# Homo sapiens Dual specificity mitogen-activated protein kinase kinase 1 (MAP2K1) [Q02750] (entries 1 to 233 of 935)

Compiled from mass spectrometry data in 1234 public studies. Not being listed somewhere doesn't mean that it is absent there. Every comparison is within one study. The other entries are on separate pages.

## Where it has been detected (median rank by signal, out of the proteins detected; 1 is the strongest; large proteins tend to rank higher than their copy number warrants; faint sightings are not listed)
- 3D intestinal model (Homo sapiens with Entamoeba histolytica); #57 of 1200 (1 study)
- 3D intestinal model; #55 of 1100 (1 study)
- OE19 cells; #100 of 3200 (1 study)
- MO3.13 cells; #140 of 1700 (4 studies, 22 to 550)
- cerebral cortex; #290 of 5500 (5 studies, 280 to 550)
- iPSC-derived cardioids; #290 of 4600 (1 study)
- hippocampus; #290 of 4100 (4 studies, 200 to 500)
- temporal cortex; #320 of 4800 (2 studies, 280 to 370)
- RD cells (Homo sapiens with Enterovirus A71); #250 of 2600 (1 study)
- colon cancer cells; #430 of 6100 (1 study)
- premotor cortex; #350 of 3700 (1 study)
- SU-DIPGXIII cells; #300 of 2600 (1 study)
- olfactory bulb; #360 of 3000 (2 studies, 230 to 500)
- JJN-3 cells; #620 of 8400 (1 study)
- mature monocyte-derived dendritic cells (Homo sapiens with human herpesvirus 2); #430 of 3800 (1 study)
- dorsolateral prefrontal cortex; #380 of 2800 (1 study)
- frontal cortex; #420 of 3500 (6 studies, 300 to 600)
- substantia nigra; #410 of 3200 (4 studies, 210 to 570)
- monocyte-derived mature dendritic cells (Homo sapiens with Human alphaherpesvirus 2); #470 of 3900 (1 study)
- dentate gyrus; #530 of 4900 (1 study)
- EGI-1 cells; #590 of 5800 (1 study)
- Merkel cell carcinoma xenograft tumor (Homo sapiens with Mus musculus); #800 of 11000 (1 study)
- CA1 region of hippocampus; #570 of 5300 (1 study)
- bronchial epithelial cells (Homo sapiens with Severe acute respiratory syndrome coronavirus 2); #580 of 5400 (1 study)
- PL45 cells; #400 of 2500 (1 study)
- monocyte-derived mature dendritic cells; #500 of 3900 (1 study)
- brain; #570 of 4900 (4 studies, 510 to 790)
- SK-MEL-147 cells; #730 of 8000 (1 study)
- induced regulatory T cells; #500 of 3500 (1 study)
- middle temporal gyrus; #480 of 3200 (1 study)
- naive B cells; #490 of 3300 (2 studies, 290 to 690)
- white matter; #380 of 2000 (6 studies, 280 to 940)
- monocyte-derived mature dendritic cells (Homo sapiens with Human alphaherpesvirus 1); #540 of 3900 (1 study)
- OECM-1 cells; #710 of 6700 (1 study)
- N/TERT keratinocytes; #610 of 4700 (1 study)
- activated CD4+ T cells; #520 of 3400 (1 study)
- BLM cells; #800 of 7700 (1 study)
- OMM2.5 cells; #530 of 3400 (1 study)
- 3D bone model; #530 of 3300 (1 study)
- H1792 cells; #490 of 2900 (1 study)
- blood outgrowth endothelial cells; #860 of 8300 (1 study)
- ECRF24 cells; #540 of 3300 (1 study)
- BJ fibroblasts; #480 of 2500 (1 study)
- HEK293 Flp-In cells; #880 of 8400 (1 study)
- perirhinal cortex; #680 of 4900 (1 study)
- occipital cortex; #600 of 3800 (1 study)
- bronchial epithelial cells (Homo sapiens with Severe acute respiratory syndrome-related coronavirus); #720 of 5400 (1 study)
- parietal cortex; #590 of 3700 (1 study)
- diffuse intrinsic pontine glioma cells; #500 of 2600 (1 study)
- cerebellum; #600 of 3700 (5 studies, 440 to 940)
- bronchial epithelial cells; #740 of 5500 (1 study)
- sensorimotor cortex; #580 of 3200 (1 study)
- CD4+ T cells; #750 of 5200 (4 studies, 480 to 2800)
- HLE-B3 cells; #710 of 4600 (1 study)
- liver endothelial cells; #960 of 8400 (1 study)
- 2-cell embryo; #820 of 6100 (1 study)
- blood neutrophils; #620 of 3500 (10 studies, middle half 470 to 860)
- Mast97 cells; #980 of 8700 (1 study)
- cardiac endothelial cells; #980 of 8400 (1 study)
- brain endothelial cells; #990 of 8500 (1 study)
- MAST109 cells; #1000 of 8700 (1 study)
- SCaBER cells; #790 of 5400 (1 study)
- SQ20B cells; #620 of 3200 (1 study)
- blood; #630 of 3400 (1 study)
- low-grade serous ovarian carcinoma cell lines; #800 of 5500 (1 study)
- KCNR cells; #1000 of 8700 (1 study)
- NCI-H1568 cells; #930 of 7200 (1 study)
- BT40 cells; #750 of 4600 (1 study)
- Flp-In 293 cells; #970 of 7700 (1 study)
- microglia; #940 of 7200 (1 study)
- glioblastoma tumor; #620 of 3100 (1 study)
- peripheral blood AML blasts; #840 of 5500 (1 study)
- IMR-90 cells; #980 of 7500 (1 study)
- lung endothelial cells; #1000 of 8500 (1 study)
- kidney endothelial cells; #1000 of 8500 (1 study)
- CD34+ hematopoietic stem/progenitor cells; #970 of 7000 (1 study)
- HUVEC; #920 of 6300 (6 studies, 500 to 2400)
- Ramos cells; #780 of 4500 (5 studies, 540 to 1200)
- temporal lobe; #720 of 3800 (1 study)
- MKN45 cells; #580 of 2400 (1 study)
- RD cells; #1000 of 7700 (2 studies, 480 to 1600)
- THP-1 cells (Homo sapiens with Semliki Forest virus); #840 of 4900 (1 study)
- HFE145 cells; #590 of 2400 (1 study)
- A2780 cells; #1000 of 7300 (3 studies, 960 to 2800)
- peripheral blood leukemia cells; #920 of 5600 (3 studies, 770 to 1100)
- iPSC-derived microglia; #980 of 6500 (3 studies, 940 to 1100)
- OPM-2 cells; #1100 of 8100 (1 study)
- keratinocytes; #790 of 4100 (6 studies, 410 to 2300)
- LP-1 cells; #1100 of 8100 (1 study)
- SW620 cells; #1000 of 6500 (5 studies, 670 to 2700)
- BxPC-3 cells; #720 of 3300 (3 studies, 350 to 720)
- Ishikawa cells; #910 of 5400 (2 studies, 770 to 1100)
- EA.hy926 cells; #1100 of 7900 (2 studies)
- neutrophils; #690 of 3100 (4 studies, 640 to 950)
- luminal progenitor cells; #960 of 5800 (1 study)
- pancreatic cancer cells; #1000 of 6300 (3 studies, 440 to 2500)
- SCC61 cells; #720 of 3300 (1 study)
- HPDE cells; #630 of 2500 (1 study)
- hTERT RPE-1 cells; #1100 of 7100 (3 studies, 940 to 1100)
- SKOV3-IP1 cells; #1000 of 6300 (1 study)
- MDA-MB-231-LM2 cells; #950 of 5600 (1 study)
- cerebellar cortex; #490 of 1500 (1 study)
- NCI-H929 cells; #1200 of 8500 (1 study)
- aortic endothelial cells; #1000 of 6100 (2 studies, 950 to 1100)
- cultured breast cell line; #1100 of 6900 (1 study)
- CD4+ CAR-T cells; #930 of 5100 (1 study)
- CD8+ T cells; #670 of 2600 (3 studies, 590 to 1500)
- Panc-1 cells; #980 of 5600 (8 studies, middle half 850 to 1600)
- H9 embryonic stem cells; #880 of 4600 (1 study)
- KMS-34 cells; #900 of 4700 (1 study)
- MCF10A cells; #880 of 4500 (10 studies, middle half 740 to 1200)
- mature monocyte-derived dendritic cells; #810 of 3800 (1 study)
- CD4+CCR6+ T cells; #930 of 5000 (1 study)
- prefrontal cortex; #540 of 1600 (3 studies, 360 to 660)
- Panc 10.05 cells; #980 of 5500 (1 study)
- amygdala; #550 of 1700 (1 study)
- DKFZ-BT40 cells; #1000 of 5600 (1 study)
- ACHN cells; #790 of 3400 (1 study)
- articular chondrocytes; #1200 of 7200 (1 study)
- LNCaP cells; #1100 of 6000 (7 studies, 360 to 2000)
- brain parenchyma; #330 of 570 (1 study)
- cholangiocytes; #1200 of 7500 (1 study)
- Caki-2 cells; #780 of 3300 (1 study)
- RPMI-8226 cells; #960 of 4900 (3 studies, 570 to 1400)
- head and neck squamous cell carcinoma tumor; #1300 of 9200 (1 study)
- A431 cells; #1100 of 6200 (4 studies, 550 to 2600)
- chronic lymphocytic leukemia cells; #860 of 3800 (3 studies, 540 to 1200)
- mature monocyte-derived dendritic cells (Homo sapiens with human herpesvirus 1); #850 of 3800 (1 study)
- H441 cells; #1200 of 7700 (2 studies, 1200 to 1300)
- Jurkat cells; #1000 of 5600 (19 studies, middle half 980 to 1600)
- DU145 cells; #1100 of 6200 (2 studies, 940 to 1300)
- KM12L4a cells; #1100 of 5600 (1 study)
- HAP1 cells; #1200 of 7000 (12 studies, middle half 840 to 1400)
- Calu-3 cells (Homo sapiens with Severe acute respiratory syndrome coronavirus 2); #1200 of 7400 (4 studies, 480 to 1800)
- glioblastoma cells; #1200 of 6800 (4 studies, 820 to 2400)
- HMEC-1 cells; #820 of 3300 (1 study)
- HaCaT cells; #810 of 3200 (8 studies, middle half 650 to 1400)
- endothelial colony forming cells; #1300 of 8300 (1 study)
- mammary epithelial and breast cancer cell lines; #940 of 4300 (1 study)
- monocytes (Homo sapiens with Zika virus); #770 of 2800 (1 study)
- LN-18 cells; #690 of 2300 (1 study)
- naive T cells; #1100 of 5400 (1 study)
- brainstem; #930 of 4000 (1 study)
- A375 cells; #1100 of 5800 (15 studies, middle half 890 to 1700)
- 143B cells; #990 of 4500 (1 study)
- PSN1 cells; #1400 of 8900 (1 study)
- DKFZ-BT66 cells; #1100 of 5700 (1 study)
- CFPAC-1 cells; #700 of 2200 (2 studies, 590 to 800)
- Capan-2 cells; #730 of 2400 (3 studies, 620 to 1600)
- Caki-1 cells; #880 of 3400 (1 study)
- memory T cells; #1100 of 5500 (1 study)
- BT-20 cells; #1200 of 6000 (2 studies, 1100 to 1300)
- JSQ-3 cells; #870 of 3300 (1 study)
- HCC1937 cells; #980 of 4100 (1 study)
- circulating osteoprogenitor cells; #820 of 2900 (1 study)
- SK-MEL-2 cells; #1200 of 6600 (1 study)
- HBEC3-KT cells; #1000 of 4600 (1 study)
- HSB-2 cells; #890 of 3300 (1 study)
- pheochromocytoma cells; #930 of 3600 (1 study)
- AML blasts; #1200 of 5800 (2 studies)
- retina; #990 of 4100 (2 studies, 760 to 1200)
- RPTEC/TERT1 cells; #900 of 3300 (2 studies, 690 to 1100)
- brain microvascular endothelial cells; #1100 of 4900 (5 studies, 800 to 3000)
- HEL cells; #1200 of 5500 (1 study)
- EBC-1 cells; #1100 of 5000 (2 studies, 960 to 1200)
- KBM-7 cells; #1400 of 7500 (1 study)
- NCI-H2030 cells; #1200 of 5600 (2 studies)
- Purkinje cells; #910 of 3400 (1 study)
- fibroblasts (Homo sapiens with human cytomegalovirus); #1300 of 6600 (1 study)
- skin organoid epidermis; #1300 of 7100 (1 study)
- urothelial cells (Homo sapiens with BK polyomavirus); #1400 of 7500 (1 study)
- RKO cells; #1200 of 5200 (9 studies, middle half 1000 to 1500)
- A549 cells (Homo sapiens with Influenza A virus); #1300 of 7100 (4 studies, 760 to 2700)
- pleura; #1200 of 5500 (1 study)
- dermal lymphatic endothelial cells; #1100 of 4600 (1 study)
- iPSC-derived retinal pigment epithelium; #1400 of 7600 (1 study)
- vertebra; #1200 of 5700 (1 study)
- NBL-S cells; #1000 of 3900 (1 study)
- urothelial cells; #1400 of 7500 (1 study)
- T-REx-293 cells; #1400 of 7100 (2 studies, 770 to 2000)
- ALL-SIL cells; #950 of 3300 (1 study)
- MDA-MB-436 cells; #670 of 1600 (1 study)
- HFFF2 cells (Homo sapiens with Human betaherpesvirus 5); #1400 of 6800 (1 study)
- patient-derived glioblastoma cells; #1100 of 4100 (1 study)
- trophoblast stem cells; #1200 of 5200 (2 studies, 990 to 1400)
- iPSC-derived midbrain dopaminergic neurons; #1400 of 6800 (2 studies, 960 to 1800)
- carotid artery; #780 of 2200 (1 study)
- H226 cells; #940 of 3100 (1 study)
- monocyte-derived dendritic cells; #770 of 2100 (1 study)
- carotid atherosclerotic plaque; #1100 of 4400 (1 study)
- CD3+ T cells; #940 of 3100 (1 study)
- limbal epithelial stem cells; #1100 of 4100 (1 study)
- skull; #1200 of 5100 (1 study)
- intermediate monocytes; #1100 of 4100 (1 study)
- MOLT-16 cells; #990 of 3400 (1 study)
- HGEK-16 gingival keratinocytes (Homo sapiens with Aggregatibacter aphrophilus with Aggregatibacter actinomycetemcomitans); #990 of 3300 (1 study)
- HGEK-16 gingival keratinocytes (Homo sapiens with Aggregatibacter actinomycetemcomitans); #990 of 3300 (1 study)
- telencephalic organoids; #1300 of 5900 (1 study)
- monocytes; #930 of 2900 (4 studies, 600 to 1100)
- SD-1 cells; #1300 of 5700 (1 study)
- subcutaneous adipose tissue; #1100 of 3900 (3 studies, 820 to 1700)
- SNU-423 cells; #1400 of 6600 (1 study)
- HGEK-16 gingival keratinocytes (Homo sapiens with Aggregatibacter aphrophilus); #1000 of 3300 (1 study)
- entorhinal cortex; #1200 of 4800 (1 study)
- intervertebral disc; #650 of 1400 (1 study)
- sonicate fluid; #910 of 2700 (1 study)
- AC16 cells (Homo sapiens with Severe acute respiratory syndrome coronavirus 2); #1200 of 4400 (1 study)
- SK-N-SH cells (Homo sapiens with Severe acute respiratory syndrome coronavirus 2); #1200 of 4600 (1 study)
- P12-ICHIKAWA cells; #1000 of 3300 (1 study)
- olfactory mucosa; #1000 of 3300 (1 study)
- PC-3 cells; #1400 of 5800 (10 studies, middle half 1100 to 1600)
- VCaP cells; #1400 of 6300 (2 studies, 1200 to 1700)
- SNU-C5 cells (Homo sapiens with Escherichia coli); #1700 of 9100 (1 study)
- SUM159PT cells; #1300 of 5600 (5 studies, 790 to 2500)
- NLF cells; #1100 of 3600 (1 study)
- LPS141 cells; #1500 of 6600 (1 study)
- cultured cancer cells; #1600 of 8300 (1 study)
- imBMEP-A cells; #1100 of 3500 (1 study)
- NCI-H1975 cells; #1300 of 5500 (2 studies, 980 to 1700)
- A549 cells; #1400 of 6300 (27 studies, middle half 1000 to 2000)
- kidney tubular epithelial cells; #1700 of 9200 (1 study)
- UMRC-2 cells; #890 of 2400 (1 study)
- choroid plexus organoids; #1400 of 6300 (1 study)
- PANC-1 and stellate cell co-culture; #850 of 2200 (1 study)
- alveolar type 2 epithelial cells; #930 of 2600 (1 study)
- SW48 cells; #1100 of 3400 (1 study)
- SET-2 cells; #1400 of 5900 (1 study)
- SaOS-2 cells; #1500 of 7000 (1 study)
- U2OS cells; #1400 of 5400 (17 studies, middle half 1200 to 1700)
- thoracic aorta; #1500 of 6800 (1 study)
- induced pluripotent stem cells; #1600 of 7500 (16 studies, middle half 1400 to 2000)
- Burkitt lymphoma tumor; #1300 of 4900 (1 study)
- heart; #1200 of 4200 (3 studies, 1200 to 2500)